== DNA repair protein RAD52 homolog (Rad52) in Mus musculus ==

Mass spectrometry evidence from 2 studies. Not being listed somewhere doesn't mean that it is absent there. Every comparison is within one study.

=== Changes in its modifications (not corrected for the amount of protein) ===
* S225 and/or S229 phosphorylation (P43352): mouse Ba/F3 pro-B cells expressing JAK2; ruxolitinib and EPO vs EPO alone, wild-type JAK2: quantified only in WT RUX+EPO (n=4)
* S229 phosphorylation (P43352): mouse 3T3-L1 adipocytes differentiated in culture; dexamethasone vs untreated, both insulin-stimulated: 2.3x higher (n=4)
* S229 phosphorylation (P43352): mouse 3T3-L1 adipocytes differentiated in culture; dexamethasone vs untreated, both unstimulated: 1.9x higher (n=4)
* S230 phosphorylation (P43352): mouse 3T3-L1 adipocytes differentiated in culture; dexamethasone vs untreated, both insulin-stimulated: 2.2x higher (n=4)
* S230 phosphorylation (P43352): mouse 3T3-L1 adipocytes differentiated in culture; dexamethasone vs untreated, both unstimulated: 2.3x higher (n=4)